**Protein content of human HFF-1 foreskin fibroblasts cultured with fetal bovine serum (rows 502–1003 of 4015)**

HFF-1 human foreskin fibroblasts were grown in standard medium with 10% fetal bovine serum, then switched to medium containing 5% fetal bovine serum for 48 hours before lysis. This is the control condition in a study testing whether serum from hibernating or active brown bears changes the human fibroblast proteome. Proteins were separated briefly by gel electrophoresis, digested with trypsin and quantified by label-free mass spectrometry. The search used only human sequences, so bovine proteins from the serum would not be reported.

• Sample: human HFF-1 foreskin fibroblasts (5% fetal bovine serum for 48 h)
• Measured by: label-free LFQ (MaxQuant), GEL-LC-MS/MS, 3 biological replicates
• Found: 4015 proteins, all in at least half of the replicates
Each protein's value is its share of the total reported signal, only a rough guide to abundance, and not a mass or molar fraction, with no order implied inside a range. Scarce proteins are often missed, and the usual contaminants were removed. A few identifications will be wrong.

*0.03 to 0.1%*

| gene | description |
| --- | --- |
| AP2A1 | AP-2 complex subunit alpha-1 |
| ARL8B | ADP-ribosylation factor-like protein 8B |
| ATP1B3 | Sodium/potassium-transporting ATPase subunit beta-3 |
| ATP6V1B2 | V-type proton ATPase subunit B, brain isoform |
| B2M | Beta-2-microglobulin |
| BAG2 | BAG family molecular chaperone regulator 2 |
| CAND1 | Cullin-associated NEDD8-dissociated protein 1 |
| CBX3 | Chromobox protein homolog 3 |
| CD81 | CD81 antigen |
| COPB2 | Coatomer subunit beta' |
| COPZ1 | Coatomer subunit zeta-1 |
| COX6C | Cytochrome c oxidase subunit 6C |
| DUT | Deoxyuridine 5'-triphosphate nucleotidohydrolase, mitochondrial |
| EBP | 3-beta-hydroxysteroid-Delta(8),Delta(7)-isomerase |
| EIF2S1 | Eukaryotic translation initiation factor 2 subunit 1 |
| EIF3B | Eukaryotic translation initiation factor 3 subunit B |
| ELAVL1 | ELAV-like protein 1 |
| ESD | S-formylglutathione hydrolase |
| ETFB | Electron transfer flavoprotein subunit beta |
| EZR | Ezrin |
| FASN | Fatty acid synthase |
| FKBP3 | Peptidyl-prolyl cis-trans isomerase FKBP3 |
| GBE1 | 1,4-alpha-glucan-branching enzyme |
| GNB2 | Guanine nucleotide-binding protein G(I)/G(S)/G(T) subunit beta-2 |
| GSTK1 | Glutathione S-transferase kappa 1 |
| HSD17B10 | 3-hydroxyacyl-CoA dehydrogenase type-2 |
| HSPH1 | Heat shock protein 105 kDa |
| KIF23 | Kinesin-like protein KIF23 |
| LMO7 | LIM domain only protein 7 |
| MME | Neprilysin |
| MTHFD1 | C-1-tetrahydrofolate synthase, cytoplasmic |
| MYADM | Myeloid-associated differentiation marker |
| NAP1L1 | Nucleosome assembly protein 1-like 1 |
| NT5E | 5'-nucleotidase |
| NXF1 | Nuclear RNA export factor 1 |
| OAT | Ornithine aminotransferase, mitochondrial |
| OGFOD1 | Prolyl 3-hydroxylase OGFOD1 |
| OTUB1 | Ubiquitin thioesterase OTUB1 |
| PA2G4 | Proliferation-associated protein 2G4 |
| PDCD6 | Programmed cell death protein 6 |
| PDLIM5 | PDZ and LIM domain protein 5 |
| PDLIM7 | PDZ and LIM domain protein 7 |
| PFN2 | Profilin-2 |
| PSMA2 | Proteasome subunit alpha type-2 |
| PSMB2 | Proteasome subunit beta type-2 |
| PSMB7 | Proteasome subunit beta type-7 |
| PSMC5 | 26S proteasome regulatory subunit 8 |
| PSMD1 | 26S proteasome non-ATPase regulatory subunit 1 |
| PSMD11 | 26S proteasome non-ATPase regulatory subunit 11 |
| PSMD13 | 26S proteasome non-ATPase regulatory subunit 13 |
| PSMD6 | 26S proteasome non-ATPase regulatory subunit 6 |
| RAB10 | Ras-related protein Rab-10 |
| RBM3 | RNA-binding protein 3 |
| RPL26L1 | Ribosomal protein uL24-like |
| RPL36 | Large ribosomal subunit protein eL36 |
| RPS24 | Small ribosomal subunit protein eS24 |
| RRAS | Ras-related protein R-Ras |
| SEC13 | Protein SEC13 homolog |
| SEC31A | Protein transport protein Sec31A |
| SEC61A1/SEC61A2 | Protein transport protein Sec61 subunit alpha isoform 1 |
| SPCS3 | Signal peptidase complex subunit 3 |
| TPD52L2 | Tumor protein D54 |
| TPM1 | Tropomyosin alpha-1 chain |
| TSN | Translin |
| TUBA1A/TUBA3D/TUBA3C/… | Tubulin alpha-1A chain |
| TXNL1 | Thioredoxin-like protein 1 |
| UQCRC2 | Cytochrome b-c1 complex subunit 2, mitochondrial |
| VAPA | Vesicle-associated membrane protein-associated protein A |
| VASP | Vasodilator-stimulated phosphoprotein |
| VNN1 | Pantetheinase |
| WARS1 | Tryptophan--tRNA ligase, cytoplasmic |

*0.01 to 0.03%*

| symbol | name |
| --- | --- |
| AARS1 | Alanine--tRNA ligase, cytoplasmic |
| ABHD14B | Putative protein-lysine deacylase ABHD14B |
| ACAT1 | Acetyl-CoA acetyltransferase, mitochondrial |
| ACO1 | Cytoplasmic aconitate hydratase |
| ACOT7 | Cytosolic acyl coenzyme A thioester hydrolase |
| ACP1 | Low molecular weight phosphotyrosine protein phosphatase |
| ADK | Adenosine kinase |
| AHNAK | Neuroblast differentiation-associated protein AHNAK |
| AHSA1 | Activator of 90 kDa heat shock protein ATPase homolog 1 |
| AIMP1 | Aminoacyl tRNA synthase complex-interacting multifunctional protein 1 |
| AK2 | Adenylate kinase 2, mitochondrial |
| AK3 | GTP:AMP phosphotransferase AK3, mitochondrial |
| AKAP17A | A-kinase anchor protein 17A |
| AKR7A2 | Aflatoxin B1 aldehyde reductase member 2 |
| ALCAM | CD166 antigen |
| ALDH2 | Aldehyde dehydrogenase, mitochondrial |
| ALDH9A1 | 4-trimethylaminobutyraldehyde dehydrogenase |
| ALYREF | THO complex subunit 4 |
| ANXA11 | Annexin A11 |
| ANXA7 | Annexin A7 |
| AOC3 | Amine oxidase [copper-containing] 3 |
| AP1B1 | AP-1 complex subunit beta-1 |
| AP2M1 | AP-2 complex subunit mu |
| AP3B1 | AP-3 complex subunit beta-1 |
| AP3S1 | AP-3 complex subunit sigma-1 |
| APEX1 | DNA repair nuclease/redox regulator APEX1 |
| APMAP | Adipocyte plasma membrane-associated protein |
| ARF6 | ADP-ribosylation factor 6 |
| ARHGEF1 | Rho guanine nucleotide exchange factor 1 |
| ARL8A | ADP-ribosylation factor-like protein 8A |
| ARPC1A | Actin-related protein 2/3 complex subunit 1A |
| ARPC5L | Actin-related protein 2/3 complex subunit 5-like protein |
| ASPH | Aspartyl/asparaginyl beta-hydroxylase |
| ATL3 | Atlastin-3 |
| ATP2A2 | Sarcoplasmic/endoplasmic reticulum calcium ATPase 2 |
| ATP2B4 | Plasma membrane calcium-transporting ATPase 4 |
| ATP5F1EP2/ATP5F1E | ATP synthase subunit epsilon-like protein, mitochondrial |
| ATP6V1A | V-type proton ATPase catalytic subunit A |
| ATXN10 | Ataxin-10 |
| BASP1 | Brain acid soluble protein 1 |
| BAX | Apoptosis regulator BAX |
| BSG | Basigin |
| BZW1 | eIF5-mimic protein 2 |
| C3 | Complement C3 |
| CACYBP | Calcyclin-binding protein |
| CAPN1 | Calpain-1 catalytic subunit |
| CAPRIN1 | Caprin-1 |
| CAPZA2 | F-actin-capping protein subunit alpha-2 |
| CAST | Calpastatin |
| CAV2 | Caveolin-2 |
| CD109 | CD109 antigen |
| CD151 | CD151 antigen |
| CDC37 | Hsp90 co-chaperone Cdc37 |
| CDV3 | Protein CDV3 homolog |
| CEP97 | Centrosomal protein of 97 kDa |
| CHMP4A | Charged multivesicular body protein 4a |
| CHORDC1 | Cysteine and histidine-rich domain-containing protein 1 |
| CIRBP | Cold-inducible RNA-binding protein |
| CLASP1 | CLIP-associating protein 1 |
| CLEC3B | Tetranectin |
| CLTA | Clathrin light chain A |
| CNBP | CCHC-type zinc finger nucleic acid binding protein |
| CNDP2 | Cytosolic non-specific dipeptidase |
| CNN1 | Calponin-1 |
| CNN3 | Calponin-3 |
| CNPY2 | Protein canopy homolog 2 |
| COL1A2 | Collagen alpha-2(I) chain |
| COL6A3 | Collagen alpha-3(VI) chain |
| COMP | Cartilage oligomeric matrix protein |
| COMT | Catechol O-methyltransferase |
| COPE | Coatomer subunit epsilon |
| COPS6 | COP9 signalosome complex subunit 6 |
| COPS7A | COP9 signalosome complex subunit 7a |
| CORO1B | Coronin-1B |
| CPNE1 | Copine-1 |
| CPNE3 | Copine-3 |
| CPPED1 | Serine/threonine-protein phosphatase CPPED1 |
| CRABP2 | Cellular retinoic acid-binding protein 2 |
| CRYZ | Quinone oxidoreductase |
| CSNK2A1/CSNK2A3 | Casein kinase II subunit alpha |
| CSPG4 | Chondroitin sulfate proteoglycan 4 |
| CSRP2 | Cysteine and glycine-rich protein 2 |
| CTNNA1 | Catenin alpha-1 |
| CTNNB1 | Catenin beta-1 |
| CTNND1 | Catenin delta-1 |
| CTSC | Dipeptidyl peptidase 1 |
| CTTN | Src substrate cortactin |
| CUTA | Protein CutA |
| CYB5R1 | NADH-cytochrome b5 reductase 1 |
| CYC1 | Cytochrome c1, heme protein, mitochondrial |
| DAB2 | Disabled homolog 2 |
| DAD1 | Dolichyl-diphosphooligosaccharide--protein glycosyltransferase subunit DAD1 |
| DARS1 | Aspartate--tRNA ligase, cytoplasmic |
| DCTD | Deoxycytidylate deaminase |
| DCTN1 | Dynactin subunit 1 |
| DCTN3 | Dynactin subunit 3 |
| DDB1 | DNA damage-binding protein 1 |
| DDX1 | ATP-dependent RNA helicase DDX1 |
| DDX17 | Probable ATP-dependent RNA helicase DDX17 |
| DDX39B | Spliceosome RNA helicase DDX39B |
| DDX3X | ATP-dependent RNA helicase DDX3X |
| DDX5 | Probable ATP-dependent RNA helicase DDX5 |
| DDX6 | Probable ATP-dependent RNA helicase DDX6 |
| DECR1 | 2,4-dienoyl-CoA reductase [(3E)-enoyl-CoA-producing], mitochondrial |
| DHX15 | ATP-dependent RNA helicase DHX15 |
| DIABLO | Diablo IAP-binding mitochondrial protein |
| DLD | Dihydrolipoyl dehydrogenase, mitochondrial |
| DLST | Dihydrolipoyllysine-residue succinyltransferase component of 2-oxoglutarate dehydrogenase complex, mitochondrial |
| DNAJA1 | DnaJ homolog subfamily A member 1 |
| DNPH1 | 5-hydroxymethyl-dUMP N-hydrolase |
| DPP4 | Dipeptidyl peptidase 4 |
| DTYMK | Thymidylate kinase |
| DUSP3 | Dual specificity protein phosphatase 3 |
| DYNC1H1 | Cytoplasmic dynein 1 heavy chain 1 |
| DYNLL1 | Dynein light chain 1, cytoplasmic |
| ECHDC1 | Ethylmalonyl-CoA decarboxylase |
| EEA1 | Early endosome antigen 1 |
| EFTUD2 | 116 kDa U5 small nuclear ribonucleoprotein component |
| EHD1 | EH domain-containing protein 1 |
| EIF2S3/EIF2S3B | Eukaryotic translation initiation factor 2 subunit 3 |
| EIF3C/EIF3CL | Eukaryotic translation initiation factor 3 subunit C |
| EIF3E | Eukaryotic translation initiation factor 3 subunit E |
| EIF3F | Eukaryotic translation initiation factor 3 subunit F |
| EIF3G | Eukaryotic translation initiation factor 3 subunit G |
| EIF3H | Eukaryotic translation initiation factor 3 subunit H |
| EIF3K | Eukaryotic translation initiation factor 3 subunit K |
| EIF3L | Eukaryotic translation initiation factor 3 subunit L |
| EIF3M | Eukaryotic translation initiation factor 3 subunit M |
| EIF4A2 | Eukaryotic initiation factor 4A-II |
| EIF4A3 | Eukaryotic initiation factor 4A-III |
| EIF4G2 | Eukaryotic translation initiation factor 4 gamma 2 |
| EIF5B | Eukaryotic translation initiation factor 5B |
| ELOB | Elongin-B |
| ELOC | Elongin-C |
| EMC1 | ER membrane protein complex subunit 1 |
| EMD | Emerin |
| EPHX1 | Epoxide hydrolase 1 |
| ERGIC1 | Endoplasmic reticulum-Golgi intermediate compartment protein 1 |
| ERLIN2 | Erlin-2 |
| ERO1A | ERO1-like protein alpha |
| ERP44 | Endoplasmic reticulum resident protein 44 |
| ETF1 | Eukaryotic peptide chain release factor subunit 1 |
| ETFA | Electron transfer flavoprotein subunit alpha, mitochondrial |
| ETHE1 | Persulfide dioxygenase ETHE1, mitochondrial |
| EWSR1 | RNA-binding protein EWS |
| FARP1 | FERM, ARHGEF and pleckstrin domain-containing protein 1 |
| FBL | rRNA 2'-O-methyltransferase fibrillarin |
| FERMT2 | Fermitin family homolog 2 |
| FGF2 | Fibroblast growth factor 2 |
| FH | Fumarate hydratase, mitochondrial |
| FHL2 | Four and a half LIM domains protein 2 |
| FKBP10 | Peptidyl-prolyl cis-trans isomerase FKBP10 |
| FKBP11 | Peptidyl-prolyl cis-trans isomerase FKBP11 |
| FKBP2 | Peptidyl-prolyl cis-trans isomerase FKBP2 |
| FUS | RNA-binding protein FUS |
| FXR1 | RNA-binding protein FXR1 |
| G3BP1 | Ras GTPase-activating protein-binding protein 1 |
| G3BP2 | Ras GTPase-activating protein-binding protein 2 |
| GART | Trifunctional purine biosynthetic protein adenosine-3 |
| GBA1 | Lysosomal acid glucosylceramidase |
| GBP1 | Guanylate-binding protein 1 |
| GET3 | ATPase GET3 |
| GFPT1 | Glutamine--fructose-6-phosphate aminotransferase [isomerizing] 1 |
| GLOD4 | Glyoxalase domain-containing protein 4 |
| GLRX | Glutaredoxin-1 |
| GLRX3 | Glutaredoxin-3 |
| GLS | Glutaminase kidney isoform, mitochondrial |
| GLTP | Glycolipid transfer protein |
| GMFB | Glia maturation factor beta |
| GNAI2 | Guanine nucleotide-binding protein G(i) subunit alpha-2 |
| GNG12 | Guanine nucleotide-binding protein G(I)/G(S)/G(O) subunit gamma-12 |
| GNPDA1 | Glucosamine-6-phosphate deaminase 1 |
| GOT1 | Aspartate aminotransferase, cytoplasmic |
| GRHPR | Glyoxylate reductase/hydroxypyruvate reductase |
| GRPEL1 | GrpE protein homolog 1, mitochondrial |
| GSPT1 | Eukaryotic peptide chain release factor GTP-binding subunit ERF3A |
| GSR | Glutathione reductase, mitochondrial |
| GSS | Glutathione synthetase |
| GSTM2 | Glutathione S-transferase Mu 2 |
| HADH | Hydroxyacyl-coenzyme A dehydrogenase, mitochondrial |
| HADHA | Trifunctional enzyme subunit alpha, mitochondrial |
| HADHB | Trifunctional enzyme subunit beta, mitochondrial |
| HARS1 | Histidine--tRNA ligase, cytoplasmic |
| HERC4 | Probable E3 ubiquitin-protein ligase HERC4 |
| HLA-A | HLA class I histocompatibility antigen, A alpha chain |
| HMGA1 | High mobility group protein HMG-I/HMG-Y |
| HMGA2 | High mobility group protein HMGI-C |
| HMGB3 | High mobility group protein B3 |
| HNRNPDL | Heterogeneous nuclear ribonucleoprotein D-like |
| HNRNPF | Heterogeneous nuclear ribonucleoprotein F |
| HNRNPH1 | Heterogeneous nuclear ribonucleoprotein H |
| HNRNPH3 | Heterogeneous nuclear ribonucleoprotein H3 |
| HNRNPL | Heterogeneous nuclear ribonucleoprotein L |
| HNRNPUL1 | Heterogeneous nuclear ribonucleoprotein U-like protein 1 |
| HPRT1 | Hypoxanthine-guanine phosphoribosyltransferase |
| HSD17B12 | Very-long-chain 3-oxoacyl-CoA reductase |
| HSPB6 | Heat shock protein beta-6 |
| IDH2 | Isocitrate dehydrogenase [NADP], mitochondrial |
| IFITM3/IFITM1/IFITM2 | Interferon-induced transmembrane protein 3 |
| IKBIP | Inhibitor of nuclear factor kappa-B kinase-interacting protein |
| IMMT | MICOS complex subunit MIC60 |
| IMPDH2 | Inosine-5'-monophosphate dehydrogenase 2 |
| IPO4 | Importin-4 |
| ISG15 | Ubiquitin-like protein ISG15 |
| ITGA3 | Integrin alpha-3 |
| ITPA | Inosine triphosphate pyrophosphatase |
| KHSRP | Far upstream element-binding protein 2 |
| KIF5B | Kinesin-1 heavy chain |
| KPNA4 | Importin subunit alpha-3 |
| KTN1 | Kinectin |
| LAP3 | Cytosol aminopeptidase |
| LDAH | Lipid droplet-associated hydrolase |
| LIMA1 | LIM domain and actin-binding protein 1 |
| LMAN1 | Protein ERGIC-53 |
| LMAN2 | Vesicular integral-membrane protein VIP36 |
| LMNB2 | Lamin-B2 |
| LOXL2 | Lysyl oxidase homolog 2 |
| LRPPRC | Leucine-rich PPR motif-containing protein, mitochondrial |
| MACROH2A1 | Core histone macro-H2A.1 |
| MANF | Mesencephalic astrocyte-derived neurotrophic factor |
| MAP1LC3B/MAP1LC3B2 | Microtubule-associated protein 1 light chain 3 beta |
| MAP4 | Microtubule-associated protein 4 |
| MAPK1 | Mitogen-activated protein kinase 1 |
| MARCKS | Myristoylated alanine-rich C-kinase substrate |
| MARS1 | Methionine--tRNA ligase, cytoplasmic |
| MAT2A | S-adenosylmethionine synthase isoform type-2 |
| MCTS1/MCTS2 | Malignant T-cell-amplified sequence 1 |
| MED1 | Mediator of RNA polymerase II transcription subunit 1 |
| MESD | LRP chaperone MESD |
| MGLL | Monoglyceride lipase |
| MGST3 | Glutathione S-transferase 3, mitochondrial |
| MMP14 | Matrix metalloproteinase-14 |
| MOB1A/MOB1B | MOB kinase activator 1A |
| MPDU1 | Mannose-P-dolichol utilization defect 1 protein |
| MRPL15 | Large ribosomal subunit protein uL15m |
| MRTO4 | mRNA turnover protein 4 homolog |
| MSH5 | MutS protein homolog 5 |
| MTAP | S-methyl-5'-thioadenosine phosphorylase |
| MTCH2 | Mitochondrial carrier homolog 2 |
| MTPN | Myotrophin |
| MYH14 | Myosin-14 |
| MYL9 | Myosin regulatory light polypeptide 9 |
| MYO1B | Unconventional myosin-Ib |
| NAA50 | N-alpha-acetyltransferase 50 |
| NAGK | N-acetyl-D-glucosamine kinase |
| NAMPT | Nicotinamide phosphoribosyltransferase |
| NANS | N-acetylneuraminate-9-phosphate synthase |
| NARS1 | Asparagine--tRNA ligase, cytoplasmic |
| NDUFA13 | NADH dehydrogenase [ubiquinone] 1 alpha subcomplex subunit 13 |
| NDUFB10 | NADH dehydrogenase [ubiquinone] 1 beta subcomplex subunit 10 |
| NDUFB11 | NADH dehydrogenase [ubiquinone] 1 beta subcomplex subunit 11, mitochondrial |
| NDUFB4 | NADH dehydrogenase [ubiquinone] 1 beta subcomplex subunit 4 |
| NDUFB9 | NADH dehydrogenase [ubiquinone] 1 beta subcomplex subunit 9 |
| NDUFV2 | NADH dehydrogenase [ubiquinone] flavoprotein 2, mitochondrial |
| NEK7 | Serine/threonine-protein kinase Nek7 |
| NIPSNAP3A | Protein NipSnap homolog 3A |
| NNMT | Nicotinamide N-methyltransferase |
| NONO | Non-POU domain-containing octamer-binding protein |
| NPC2 | NPC intracellular cholesterol transporter 2 |
| NPEPPS | Puromycin-sensitive aminopeptidase |
| NUDT5 | ADP-sugar pyrophosphatase |
| OGDH | 2-oxoglutarate dehydrogenase complex component E1 |
| OSTC | Oligosaccharyltransferase complex subunit OSTC |
| P3H1 | Prolyl 3-hydroxylase 1 |
| PAFAH1B2 | Platelet-activating factor acetylhydrolase IB subunit alpha2 |
| PAFAH1B3 | Platelet-activating factor acetylhydrolase IB subunit alpha1 |
| PALLD | Palladin |
| PAPSS2 | Bifunctional 3'-phosphoadenosine 5'-phosphosulfate synthase 2 |
| PARVA | Alpha-parvin |
| PCMT1 | Protein-L-isoaspartate(D-aspartate) O-methyltransferase |
| PCNP | PEST proteolytic signal-containing nuclear protein |
| PDHB | Pyruvate dehydrogenase E1 component subunit beta, mitochondrial |
| PDIA4 | Protein disulfide-isomerase A4 |
| PDLIM1 | PDZ and LIM domain protein 1 |
| PDXK | Pyridoxal kinase |
| PEA15 | Astrocytic phosphoprotein PEA-15 |
| PEPD | Xaa-Pro dipeptidase |
| PFKL | ATP-dependent 6-phosphofructokinase, liver type |
| PFKP | ATP-dependent 6-phosphofructokinase, platelet type |
| PGRMC2 | Membrane-associated progesterone receptor component 2 |
| PHGDH | D-3-phosphoglycerate dehydrogenase |
| PICALM | Phosphatidylinositol-binding clathrin assembly protein |
| PNP | Purine nucleoside phosphorylase |
| POLR1C | DNA-directed RNA polymerases I and III subunit RPAC1 |
| PPA1 | Inorganic pyrophosphatase |
| PPIC | Peptidyl-prolyl cis-trans isomerase C |
| PPME1 | Protein phosphatase methylesterase 1 |
| PPP1CA | Serine/threonine-protein phosphatase PP1-alpha catalytic subunit |
| PPP1CB | Serine/threonine-protein phosphatase PP1-beta catalytic subunit |
| PPP1R7 | Protein phosphatase 1 regulatory subunit 7 |
| PRAF2 | PRA1 family protein 2 |
| PRKAR1A | cAMP-dependent protein kinase type I-alpha regulatory subunit |
| PRMT1 | Protein arginine N-methyltransferase 1 |
| PRNP | Major prion protein |
| PRPF8 | Pre-mRNA-processing-splicing factor 8 |
| PSAP | Prosaposin |
| PSAT1 | Phosphoserine aminotransferase |
| PSMC1 | 26S proteasome regulatory subunit 4 |
| PSMC2 | 26S proteasome regulatory subunit 7 |
| PSMC3 | 26S proteasome regulatory subunit 6A |
| PSMC4 | 26S proteasome regulatory subunit 6B |
| PSMC6 | 26S proteasome regulatory subunit 10B |
| PSMD10 | 26S proteasome non-ATPase regulatory subunit 10 |
| PSMD12 | 26S proteasome non-ATPase regulatory subunit 12 |
| PSMD3 | 26S proteasome non-ATPase regulatory subunit 3 |
| PSMD4 | 26S proteasome non-ATPase regulatory subunit 4 |
| PSMD7 | 26S proteasome non-ATPase regulatory subunit 7 |
| PSME1 | Proteasome activator complex subunit 1 |
| PSME2 | Proteasome activator complex subunit 2 |
| PTGR1 | Prostaglandin reductase 1 |
| PTMA | Prothymosin alpha |
| PXDN | Peroxidasin homolog |
| PYGB | Glycogen phosphorylase, brain form |
| QARS1 | Glutamine--tRNA ligase |
| QDPR | Dihydropteridine reductase |
| RAB11B | Ras-related protein Rab-11B |
| RAB13 | Ras-related protein Rab-13 |
| RAB21 | Ras-related protein Rab-21 |
| RAB32 | Ras-related protein Rab-32 |
| RAB3B | Ras-related protein Rab-3B |
| RAB5A | Ras-related protein Rab-5A |
| RAB5B | Ras-related protein Rab-5B |
| RALY | RNA-binding protein Raly |
| RANBP1 | Ran-specific GTPase-activating protein |
| RANGAP1 | Ran GTPase-activating protein 1 |
| RARS1 | Arginine--tRNA ligase, cytoplasmic |
| RBM8A | RNA-binding protein 8A |
| RBMX | RNA-binding motif protein, X chromosome |
| RCN3 | Reticulocalbin-3 |
| RER1 | Protein RER1 |
| RHOG | Rho-related GTP-binding protein RhoG |
| RPIA | Ribose-5-phosphate isomerase |
| RPL22L1 | Ribosomal protein eL22-like |
| RPL29 | Large ribosomal subunit protein eL29 |
| RPL32 | Large ribosomal subunit protein eL32 |
| RPN2 | Dolichyl-diphosphooligosaccharide--protein glycosyltransferase subunit 2 |
| RPS21 | Small ribosomal subunit protein eS21 |
| RPS28 | Small ribosomal subunit protein eS28 |
| RPS29 | Small ribosomal subunit protein uS14 |
| RRBP1 | Ribosome-binding protein 1 |
| RSL1D1 | Ribosomal L1 domain-containing protein 1 |
| RTRAF | RNA transcription, translation and transport factor protein |
| RUVBL1 | RuvB-like 1 |
| RUVBL2 | RuvB-like 2 |
| SARS1 | Serine--tRNA ligase, cytoplasmic |
| SCARB2 | Lysosome membrane protein 2 |
| SCP2 | Sterol carrier protein 2 |
| SCRN1 | Secernin-1 |
| SDCBP | Syntenin-1 |
| SEC23A | Protein transport protein Sec23A |
| SEC24D | Protein transport protein Sec24D |
| SEPTIN9 | Septin-9 |
| SERPINB2 | Plasminogen activator inhibitor 2 |
| SERPINE2 | Glia-derived nexin |
| SF3A1 | Splicing factor 3A subunit 1 |
| SF3B3 | Splicing factor 3B subunit 3 |
| SFXN1 | Sideroflexin-1 |
| SHMT2 | Serine hydroxymethyltransferase, mitochondrial |
| SLC25A1 | Tricarboxylate transport protein, mitochondrial |
| SLC25A11 | Mitochondrial 2-oxoglutarate/malate carrier protein |
| SLC3A2 | Amino acid transporter heavy chain SLC3A2 |
| SNRPG/SNRPGP15 | Small nuclear ribonucleoprotein G |
| SNU13 | NHP2-like protein 1 |
| SNX3 | Sorting nexin-3 |
| SPARC | SPARC |
| SPTBN1 | Spectrin beta chain, non-erythrocytic 1 |
| SQOR | Sulfide:quinone oxidoreductase, mitochondrial |
| SRM | Spermidine synthase |
| SRPK1 | SRSF protein kinase 1 |
| SRPRB | Signal recognition particle receptor subunit beta |
| SRSF1 | Serine/arginine-rich splicing factor 1 |
| SRSF7 | Serine/arginine-rich splicing factor 7 |
| SRSF9 | Serine/arginine-rich splicing factor 9 |
| ST13/ST13P4/ST13P5 | Hsc70-interacting protein |
| STAT1 | Signal transducer and activator of transcription 1-alpha/beta |
| STAT3 | Signal transducer and activator of transcription 3 |
| STIP1 | Stress-induced-phosphoprotein 1 |
| STMN1 | Stathmin |
| STOML2 | Stomatin-like protein 2, mitochondrial |
| STRAP | Serine-threonine kinase receptor-associated protein |
| STX12 | Syntaxin-12 |
| SUCLG1 | Succinate--CoA ligase [ADP/GDP-forming] subunit alpha, mitochondrial |
| SYNCRIP | Heterogeneous nuclear ribonucleoprotein Q |
| SYPL1 | Synaptophysin-like protein 1 |
| TARDBP | TAR DNA-binding protein 43 |
| TARS1 | Threonine--tRNA ligase 1, cytoplasmic |
| TBC1D4 | TBC1 domain family member 4 |
| TBCB | Tubulin-folding cofactor B |
| TFG | Protein TFG |
| TFRC | Transferrin receptor protein 1 |
| TGFBI | Transforming growth factor-beta-induced protein ig-h3 |
| TMCO1 | Calcium load-activated calcium channel |
| TMED2 | Transmembrane emp24 domain-containing protein 2 |
| TMED7 | Transmembrane emp24 domain-containing protein 7 |
| TMEM43 | Transmembrane protein 43 |
| TMOD3 | Tropomodulin-3 |
| TMX1 | Thioredoxin-related transmembrane protein 1 |
| TNPO1 | Transportin-1 |
| TPM2 | Tropomyosin beta chain |
| TPP2 | Tripeptidyl-peptidase 2 |
| TRMT112 | Multifunctional methyltransferase subunit TRM112-like protein |
| TTYH3 | Protein tweety homolog 3 |
| TWF1 | Twinfilin-1 |
| TWF2 | Twinfilin-2 |
| TXNDC12 | Thioredoxin domain-containing protein 12 |
| TYMS | Thymidylate synthase |
| UAP1 | UDP-N-acetylhexosamine pyrophosphorylase |
| UBE2I | SUMO-conjugating enzyme UBC9 |
| UBE2K | Ubiquitin-conjugating enzyme E2 K |
| UBE2L3/UBE2L5 | Ubiquitin-conjugating enzyme E2 L3 |
| UBE2M | NEDD8-conjugating enzyme Ubc12 |
| UBE2N | Ubiquitin-conjugating enzyme E2 N |
| UBE2V1 | Ubiquitin-conjugating enzyme E2 variant 1 |
| UGCG | Ceramide glucosyltransferase |
| UGDH | UDP-glucose 6-dehydrogenase |
| UGGT1 | UDP-glucose:glycoprotein glucosyltransferase 1 |
| UGP2 | UTP--glucose-1-phosphate uridylyltransferase |
| UPF1 | Regulator of nonsense transcripts 1 |
| UQCRC1 | Cytochrome b-c1 complex subunit 1, mitochondrial |
| UQCRFS1/UQCRFS1P1 | Cytochrome b-c1 complex subunit Rieske, mitochondrial |
| UROD | Uroporphyrinogen decarboxylase |
| USO1 | General vesicular transport factor p115 |
| USP5 | Ubiquitin carboxyl-terminal hydrolase 5 |
| VAMP3 | Vesicle-associated membrane protein 3 |
| VAPB | Vesicle-associated membrane protein-associated protein B/C |
| VARS1 | Valine--tRNA ligase |
| VPS35 | Vacuolar protein sorting-associated protein 35 |
| XPO1 | Exportin-1 |
| YARS1 | Tyrosine--tRNA ligase, cytoplasmic |
| YIF1B | Protein YIF1B |
| YKT6 | Synaptobrevin homolog YKT6 |